Probe-modified peptides from NC-1-labelled human MDA-MB-231 cells

MDA-MB-231 breast cancer cells were labelled with the neocarzilin A-derived alkyne probe NC-1 or with DMSO. The proteome was clicked to a desthiobiotin tag and digested. Peptides were then enriched on avidin and eluted, which focuses the readout on peptides carrying the probe rather than whole proteins.

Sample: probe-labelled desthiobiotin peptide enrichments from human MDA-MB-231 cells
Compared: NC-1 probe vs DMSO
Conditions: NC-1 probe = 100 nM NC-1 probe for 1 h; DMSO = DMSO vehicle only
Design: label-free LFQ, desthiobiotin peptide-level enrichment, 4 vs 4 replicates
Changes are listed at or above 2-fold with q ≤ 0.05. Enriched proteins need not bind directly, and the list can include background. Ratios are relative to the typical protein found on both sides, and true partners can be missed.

Of 22 proteins tested, 1 was enriched.

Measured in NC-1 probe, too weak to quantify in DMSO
gene,replicates_detected
VAT1,4/4

VAT-1 homolog peptides were detected only in probe-treated samples and not detected in vehicle controls. This supports direct covalent modification of this protein by the probe.